# Rattus norvegicus Rad23a, UV excision repair protein RAD23 [F7FJT3]

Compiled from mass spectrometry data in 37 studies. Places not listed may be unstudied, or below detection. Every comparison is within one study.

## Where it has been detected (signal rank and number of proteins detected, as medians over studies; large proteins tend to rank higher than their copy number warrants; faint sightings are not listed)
bone marrow mesenchymal stromal cells; rank 930 of 7300 (1 study)
submandibular gland; rank 880 of 4700 (1 study)
lung; rank 1600 of 7600 (2 studies, 1500 to 1800)
spermatocytes; rank 1400 of 4300 (1 study)
spermatids; rank 1400 of 4200 (1 study)
NR8383 cells; rank 1600 of 6000 (1 study)
skeletal muscle; rank 1400 of 3400 (1 study)
heart; rank 1800 of 4600 (5 studies, 710 to 2000)
kidney; rank 2300 of 7300 (3 studies, 2100 to 2400)
PC12 cells; rank 1700 of 3900 (1 study)
left atrium; rank 2100 of 5600 (1 study)
cardiomyocytes; rank 2000 of 4700 (2 studies, 1800 to 2200)
right ventricle; rank 2100 of 5300 (1 study)
trigeminal ganglion; rank 2000 of 4800 (1 study)
left ventricle; rank 2200 of 5400 (1 study)
Sertoli cells; rank 2000 of 4400 (1 study)
glomerulus; rank 2400 of 6200 (1 study)
right atrium; rank 2300 of 5700 (1 study)
atrial cardiomyocytes; rank 2100 of 4400 (1 study)
kidney tubules; rank 2500 of 5900 (1 study)
primitive heart tube; rank 3000 of 7100 (1 study)
neurointermediate lobe of pituitary; rank 3100 of 7400 (2 studies, 3000 to 3200)
heart left ventricle; rank 2000 of 3100 (2 studies, 1900 to 2100)
cultured neuronal cells; rank 3000 of 6300 (1 study)
frontal cortex; rank 2700 of 4800 (1 study)
liver; rank 2500 of 3700 (3 studies, 2200 to 3300)
heart primordium; rank 3500 of 7200 (1 study)
hippocampus; rank 3300 of 6400 (4 studies, 1800 to 3700)
spinal cord; rank 3500 of 6700 (2 studies, 2500 to 4600)
INS-1E cells; rank 6100 of 10000 (1 study)

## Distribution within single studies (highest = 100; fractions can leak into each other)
testis 100, skeletal muscle 96, lung 92, kidney 47
fractions of INS-1E cells: cytoplasm 100, whole 36, nucleus 5, membranes 4

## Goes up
3 days of differentiation vs undifferentiated myoblasts, in membrane-enriched fraction of rat L6 myoblast cell line differentiated into myotubes: 1.6× (n=3)
7-day myotubes vs undifferentiated myoblasts, in membrane-enriched fraction of rat L6 myoblast cell line differentiated into myotubes: 2.1× (n=3)

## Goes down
angiotumoroid (tumor cells plus microvascular fragments) vs tumor cell spheroid, in angiotumoroids of primary rat breast tumor cells co-cultured with adipose-derived microvascular fragments in low-attachment culture vs spheroids of primary rat breast tumor cells grown in low-attachment culture: 1.7× (n=4)

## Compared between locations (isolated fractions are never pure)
cytoplasm vs total lysate, in Rattus norvegicus INS-1E cells: 2.2× higher (n=3)
lung vs kidney, in Rattus norvegicus: 1.8× higher (n=4)
leg muscle vs kidney, in Rattus norvegicus: 2.2× higher (n=4)
testis vs kidney, in Rattus norvegicus: 2.2× higher (n=4)